HD domain-containing protein (SAUSA300_0740) in Staphylococcus aureus

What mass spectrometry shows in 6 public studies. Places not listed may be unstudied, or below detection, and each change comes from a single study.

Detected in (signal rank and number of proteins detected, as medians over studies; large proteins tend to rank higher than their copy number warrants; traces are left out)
• cultured cells	rank 780 of 1700 (4 studies, 490 to 1200)

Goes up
• 500 µM 2,2-dipyridyl (6 h) vs untreated — Staphylococcus aureus USA300 LAC wild-type cells grown in TSB — 1.7-fold (n=3)
• cefazolin (16 µg/mL) vs untreated — Staphylococcus aureus USA300 JE2 cultures in BHI broth — 4.7-fold (n=3)
• growth on bovine serum vs growth on BHI — Staphylococcus aureus JE2 (MRSA) cultures grown on agar — 5.7-fold (n=5)

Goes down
• growth in milk vs growth on bovine serum — Staphylococcus aureus JE2 (MRSA) cultures grown on agar — 2.1-fold (n=5)